## Thr-Phe

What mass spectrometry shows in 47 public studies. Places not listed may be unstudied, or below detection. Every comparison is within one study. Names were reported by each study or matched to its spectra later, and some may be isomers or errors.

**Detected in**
* feces (Mus musculus): 10 studies
* stool (Homo sapiens): 5 studies
* feces (Homo sapiens): 4 studies
* feces (Rattus norvegicus): 3 studies
* saliva (Homo sapiens): 2 studies
* small intestine contents (Mus musculus): 2 studies
* cecum (Mus musculus): 2 studies
* duodenum (Mus musculus): 2 studies
* ileum (Mus musculus): 2 studies
* jejunum (Mus musculus): 2 studies
* onion (Allium cepa): 1 study
* cultured cells (Ampelomyces sp.): 1 study
* cultured cells (Amycolatopsis japonicum): 1 study
* whole plant (Arabidopsis thaliana): 1 study
* plant tissue (Arundina graminifolia): 1 study
* plant tissue (Bassia scoparia): 1 study
* plant tissue (Bletilla striata): 1 study
* plant tissue (Broussonetia papyrifera): 1 study
* plant tissue (Calystegia hederacea): 1 study
* mixed tissues (Carica papaya): 1 study
* plant tissue (Cyperus rotundus): 1 study
* plant extract (Cyrtopodium glutiniferum): 1 study
* cultured cells (Eggerthella lenta): 1 study
* cultured cells (Fusobacterium nucleatum): 1 study
* plant tissue (Glycine max): 1 study
* MDA-MB-231 cells (Homo sapiens): 1 study
* cord blood serum (Homo sapiens): 1 study
* blood plasma (Homo sapiens): 1 study
* vaginal fluid (Homo sapiens): 1 study
* jejunum lumen (Homo sapiens): 1 study
* intestinal lumen (Homo sapiens): 1 study
* lettuce (Lactuca sativa): 1 study
* plant tissue (Lycium chinense): 1 study
* plant tissue (Manihot esculenta): 1 study
* small intestine (Mus musculus): 1 study
* small intestinal content (Mus musculus): 1 study
* spleen (Mus musculus): 1 study
* colon (Mus musculus): 1 study
* esophagus (Mus musculus): 1 study
* stomach (Mus musculus): 1 study
* adrenal gland (Mus musculus): 1 study
* cecal contents (Mus musculus): 1 study
* cecal contents (Mus musculus with Eggerthella lenta): 1 study
* large intestine contents (Mus musculus): 1 study
* large intestine contents (Mus musculus with Eggerthella lenta): 1 study
* small intestine contents (Mus musculus with Eggerthella lenta): 1 study
* small intestine lumen (Mus sp.): 1 study
* large intestine lumen (Mus sp.): 1 study
* plant tissue (Pinellia ternata): 1 study
* plant tissue (Platycodon grandiflorus): 1 study
* plant tissue (Polygonatum cyrtonema): 1 study
* cultured cells (Pseudomonas aeruginosa): 1 study
* fruit endocarp (Solanum lycopersicum): 1 study
* fruit locular tissue (Solanum lycopersicum): 1 study
* fruit mesocarp (Solanum lycopersicum): 1 study
* fruit placenta (Solanum lycopersicum): 1 study
* seed (Solanum lycopersicum): 1 study
* fruit skin (Solanum lycopersicum): 1 study
* plant tissue (Stemona japonica): 1 study
* cultured cells (Streptomyces cattleya): 1 study
* plant tissue (Wisteria sinensis): 1 study
* environmental samples (microbial community): 1 study
* sewage sludge (microbial community): 1 study
* feces (microbial community with Mus musculus): 1 study
* feces (microbial community with Felis chaus): 1 study
* feces (microbial community with Felis margarita): 1 study
* feces (microbial community with Hyaena hyaena): 1 study
* feces (microbial community with Mandrillus sphinx): 1 study
* feces (microbial community with Nasua nasua): 1 study
* feces (microbial community with Ovis aries): 1 study
* feces (microbial community with Pan troglodytes): 1 study
* feces (microbial community with Panthera pardus): 1 study
* feces (microbial community with Ursus thibetanus): 1 study
* feces (microbial community with Varecia variegata): 1 study
* feces (microbial community with Homo sapiens): 1 study
* cultured cells (unidentified bacterium (cheese culture strain JB182)): 1 study

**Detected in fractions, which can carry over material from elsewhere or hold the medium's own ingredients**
* root exudate (Avena barbata): 1 study
* cultured cells, culture medium (Staphylococcus aureus): 1 study